Gossypium hirsutum LOC107958445 – Plasma membrane ATPase [A0A1U8PEU2]

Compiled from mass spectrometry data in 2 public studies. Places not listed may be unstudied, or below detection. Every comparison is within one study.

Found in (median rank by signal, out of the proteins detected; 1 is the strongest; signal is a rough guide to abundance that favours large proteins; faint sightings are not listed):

* mature pollen	#210 of 4400 (1 study)
* pollen	#130 of 810 (1 study)
* pollen, binucleate microspore stage	#1200 of 4500 (1 study)